== TFAP2C – Transcription factor AP-2 gamma, Homo sapiens ==

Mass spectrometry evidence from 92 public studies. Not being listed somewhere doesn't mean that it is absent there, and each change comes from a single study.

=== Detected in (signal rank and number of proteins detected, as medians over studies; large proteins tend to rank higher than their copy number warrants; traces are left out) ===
* SK-BR-3 cells [no. 1400 of 5600 (3 studies, 1100 to 1500)]
* trophectoderm-like cells [no. 1800 of 8600 (1 study)]
* ACH-3P cells [no. 1200 of 2600 (1 study)]
* A375R cells [no. 2000 of 5600 (1 study)]
* T47D cells [no. 2000 of 5600 (3 studies, 1800 to 2500)]
* MCF10A cells [no. 2300 of 6800 (2 studies, 2200 to 2300)]
* blastocyst [no. 2200 of 5800 (1 study)]
* HSC-6 cells [no. 1700 of 3200 (1 study)]
* BT-20 cells [no. 2700 of 8100 (1 study)]
* BeWo b30 cells [no. 1900 of 4000 (1 study)]
* MFM223 and MDA-MB-231 cells [no. 2600 of 6900 (1 study)]
* BT-474 cells [no. 2900 of 7700 (2 studies, 1600 to 4200)]
* epidermis [no. 1700 of 2600 (1 study)]
* cultured breast cell line [no. 2900 of 6900 (1 study)]
* MCF-7 cells [no. 2900 of 6400 (13 studies, middle half 2200 to 3200)]
* A375 cells [no. 3000 of 7100 (6 studies, 2500 to 5100)]
* naive pluripotent stem cells [no. 2500 of 4300 (1 study)]
* skin tumor [no. 3100 of 6500 (1 study)]
* MD55A3 cells [no. 3400 of 7700 (1 study)]
* NCI-H2030 cells [no. 3500 of 7900 (1 study)]
* BLM cells [no. 3600 of 7700 (1 study)]
* MelJuSo cells [no. 3300 of 6700 (1 study)]
* Caco-2 cells [no. 3600 of 7400 (1 study)]
* NCI-H1568 cells [no. 3600 of 7200 (1 study)]
* HAP1 cells [no. 3600 of 7200 (5 studies, 2900 to 4600)]
* mammary epithelial and breast cancer cell lines [no. 2800 of 4300 (1 study)]
* skin [no. 3200 of 5200 (1 study)]
* glioma stem cells [no. 3700 of 7000 (1 study)]
* organotypic epidermis [no. 3700 of 6700 (1 study)]
* embryonic stem cells [no. 3900 of 7200 (1 study)]
* K029A cells [no. 3800 of 6600 (1 study)]
* Caco-2 cells (Homo sapiens with Severe acute respiratory syndrome coronavirus 2) [no. 4000 of 7400 (1 study)]
* HaCaT cells (Homo sapiens with Human alphaherpesvirus 1) [no. 3600 of 5800 (1 study)]
* HaCaT cells [no. 4400 of 8400 (3 studies, 3500 to 6500)]
* SK-MEL-147 cells [no. 4500 of 8000 (1 study)]
* MDA-MB-231-LM2 cells [no. 3900 of 5600 (1 study)]
* SK-MEL-28 cells [no. 5400 of 11000 (1 study)]
* induced pluripotent stem cells [no. 4600 of 7600 (2 studies, 4400 to 4700)]
* MDA-MB-468 cells [no. 4300 of 6700 (3 studies, 3100 to 4600)]
* HEK293T cells [no. 4600 of 7600 (1 study)]
* SK-MEL-2 cells [no. 4800 of 8000 (1 study)]
* LM2 cells [no. 4600 of 7400 (1 study)]
* KYSE-270 cells [no. 5000 of 8300 (1 study)]
* placenta barrier model [no. 4800 of 7200 (1 study)]
* embryoid bodies [no. 5400 of 8900 (1 study)]
* SK-N-BE(2) cells [no. 5000 of 7600 (1 study)]
* HCT116 cells [no. 5600 of 9000 (1 study)]
* PC-3 cells [no. 5300 of 7500 (1 study)]
* A549 cells (Homo sapiens with Influenza A virus) [no. 5700 of 8600 (1 study)]

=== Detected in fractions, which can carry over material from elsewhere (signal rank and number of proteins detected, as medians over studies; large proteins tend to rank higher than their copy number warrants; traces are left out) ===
* SK-BR-3 cells, membranes [no. 640 of 2500 (1 study)]
* naive pluripotent stem cells, chromatin [no. 1500 of 5600 (1 study)]

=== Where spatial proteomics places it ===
* nucleus, including nucleolus [HCC827 cells, MCF7 cells, NCI-H322 cells, U251 cells]
* nucleus [NCI-H1568 cells, NCI-H1975 cells, NCI-H2009 cells, NCI-H727 cells]

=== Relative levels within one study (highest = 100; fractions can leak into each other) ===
* breast cancer cell lines 100, upper aerodigestive tract cancer cell lines 79, esophagus cancer cell lines 77, central nervous system cancer cell lines 63, down to haematopoietic and lymphoid cancer cell lines 12
* SK-BR-3 cells 100, LCC2 cells 57, MCF7 cells 44, HCC1569 cells 42, down to BT-549 cells 18
* HCC2157 cells 100, HCC1599 cells 95, MDA-MB-468 cells 68, SUM185PE cells 55, down to MDA-MB-231 cells 24
* SK-MEL-3 cells 100, G-361 cells 60, RPMI-7951 cells 48, SH-4 cells 48, down to SK-MEL-1 cells 20
* SK-BR-3 cells membranes 100
* MCF7 cells 100, NCI-H2030 cells 40, BLM cells 37, SK-MEL-2 cells 23, down to NCI-H1975 cells 12
* MCF7 cells 100, LNCaP cells 6, K562 cells 4, HepG2 cells 3, down to HEK293 cells 1

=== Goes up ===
* embryoid bodies differentiated from human HS980 embryonic stem cells vs human HS980 embryonic stem cells | embryoid body differentiation vs undifferentiated stem cells | 1.8x (n=3)
* human HEK293T cells | MLN4924 (2 µM, 24 h) vs DMSO | 1.6x (n=3)
* human HEK293T cells | chronic heat stress 39 °C for 1 day vs 37 °C, wild type | 1.9x (n=3)
* human HFFF-TERT fibroblasts | MG132 (from 2 h after infection) vs no MG132, in vaccinia virus infection at 12 h | 1.3x (n=3)
* human induced pluripotent stem cells differentiated into keratinocytes in culture | day 17 of differentiation vs day 0 | 2.5x (n=5)
* human K029A melanoma cells | chronic BRAF-inhibitor resistant vs parental, both DMSO-treated | 1.9x (n=3)
* early-stage non-small cell lung cancer tumours | squamous cell carcinoma vs adenocarcinoma | 2.1x (n=32)
* human U251 glioblastoma cells | 10 µM L41 (72 h) vs untreated | 2.1x (n=3)

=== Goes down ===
* human 22Rv1 prostate cancer cells vs human RWPE-1 benign prostate epithelial cells | 22Rv1 prostate cancer cells vs benign RWPE-1 cells, both in MEM | quantified only in RWPE-1 MEM (n=3)
* human A375 melanoma cells | vemurafenib (24 h) vs untreated | quantified only in untreated (n=3)
* human A375 melanoma cells | riboflavin-deficient vs 1 µM riboflavin medium, 144 h | 1.8x (n=5)
* surgically resected breast tissue from patients with triple-negative breast cancer | triple-negative breast tumor vs matched adjacent non-tumor tissue | 2.6x (n=9)
* human Caco-2 cells | SARS-CoV-2 infection (24 h) vs mock | 1.4x (n=3)
* patient-derived GNS166 glioma stem cells cultured as adherent neural stem cell cultures | 5 µM FRB56 vs untreated | 1.5x (n=4)
* human HEK293 wild-type cells | hypoxia (1% O2, 1 week) vs normoxia (21% O2) | 1.6x (n=3)
* human iPSC-derived cells carrying doxycycline-inducible NGN2, cultured feeder-free | day 7 of neuronal induction vs undifferentiated iPSCs | quantified only in iPSC (n=3)
* human iPSC-derived cells carrying doxycycline-inducible NGN2, cultured feeder-free | day 14 of neuronal induction vs undifferentiated iPSCs | quantified only in iPSC (n=3)
* human iPSC-derived endothelial cells vs human induced pluripotent stem cells | iPSC-derived endothelial cells (day 21) vs undifferentiated iPSCs | quantified only in iPSC (n=3)
* human induced pluripotent stem cells differentiated into keratinocytes in culture | passage 0 vs day 17 of differentiation | 1.8x (n=5)
* human NGN3-inducible iPSC-derived neurons (NGN3m line) differentiated in culture | day 5 vs day 3 of doxycycline-induced NGN3 differentiation | 1.5x (n=3)
* human LNCaP prostate cancer cells vs human RWPE-1 benign prostate epithelial cells | LNCaP prostate cancer cells vs benign RWPE-1 cells, both in MEM | quantified only in RWPE-1 MEM (n=3)
* human MCF-7 breast cancer cells | FGF2 (24 h) vs control | 2.4x (n=3)
* human MCF-7 breast cancer cells | FGF4 (24 h) vs control | 2x (n=3)
* human MCF7 breast cancer cells | long-term estrogen-deprived (LTED) vs parental, both serum-starved and unstimulated | 2.5x (n=3)
* human MCF7 breast cancer cells | tamoxifen-resistant (TAMR) vs parental, both serum-starved and unstimulated | 4.3x (n=3)
* human MCF7 breast cancer cells | long-term estrogen-deprived (LTED) cells in their own estrogen-free medium vs parental cells in normal medium | 2.8x (n=3)
* human MCF7 breast cancer cells | tamoxifen-resistant (TAMR) cells with 4-hydroxytamoxifen vs parental cells in normal medium | 3x (n=3)
* human MCF7 breast cancer cells | long-term estrogen deprivation vs parental regular medium | 3.2x (n=3)
* human MDA-MB-231 breast cancer cells | palbociclib (7 days) vs DMSO, in serum-containing medium | 2.1x (n=2)
* human MDA-MB-231 breast cancer cells | palbociclib (7 days) vs DMSO, serum-free medium for the last 24 h | 2.5x (n=3)
* human U251 glioblastoma cells under continuous temozolomide treatment | temozolomide for 6 days vs untreated | 1.6x (n=5)

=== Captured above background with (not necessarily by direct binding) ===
* anti-HA pull-downs from human A375 melanoma cells | HA-EDEM2 pull-down vs empty vector pull-down | 6.8x (n=3)
* co-immunoprecipitations from human A549-ACE2 cells | anti-SND1 pull-down vs IgG, SARS-CoV-2 infected cells | 2.4x (n=2)
* streptavidin pull-downs of BioID fusions from human LNCaP cells | FOXA1-BioID vs GFP-BioID | 59x (n=3)
* anti-Flag BAR pull-downs from human MCF7-Tet-Off cells with inducible ERα-Flag | ERα-Flag BAR without doxycycline vs with doxycycline (ERα-Flag silenced) | quantified only in ERα-Flag expressed (n=3)
* RIME pull-downs from human MCF7 cells | anti-ER pull-down vs rabbit IgG, both DMSO-treated | quantified only in ER DMSO (n=4)
* RIME pull-downs from human MCF7 cells | anti-ER pull-down vs rabbit IgG, both Nutlin-treated | quantified only in ER Nutlin (n=4)
* His6-tagged bait pull-downs on m-IMAC columns from human MCF-7 cell lysate | His6-Max pull-down vs His6-GFP control pull-down | 4.6x (n=3, technical repeats)
* streptavidin pull-downs of BioID fusions from human NCI-H660 cells | FOXA1-BioID vs GFP-BioID | quantified only in FOXA1 bait (n=3)
* streptavidin pull-downs of BioID fusions from human NCI-H660 cells | FOXA2-BioID vs GFP-BioID | quantified only in FOXA2 bait (n=3)

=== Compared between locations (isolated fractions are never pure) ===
* Homo sapiens | SCC-25 cells vs HSC-6 cells | 2.7x lower (n=3)

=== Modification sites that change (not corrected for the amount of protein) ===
* K440 acetylation (Q92754): human HAP1 cells | MS-275 (3 µM, 24 h) vs untreated | 1.4x lower (n=3)
* K444 acetylation (Q92754): human HAP1 cells | MS-275 (3 µM, 6 h) vs untreated | 1.4x higher (n=3)
* K444 acetylation (Q92754): human HAP1 cells | MS-275 (3 µM, 24 h) vs untreated | 2.1x higher (n=3)
* S108 phosphorylation (Q92754): human BT-474 cells | 10% serum (10 min) vs untreated | 1.6x higher (n=4)
* S236 phosphorylation (Q92754): human pluripotent stem cells differentiating into cerebral organoids | 8 days vs 0 min of differentiation | 1.4x lower (n=4)
* S434 phosphorylation (Q92754): human MCF7 breast cancer cells | tamoxifen-resistant (TAMR) vs parental, both serum-starved and unstimulated | 3.8x lower (n=3)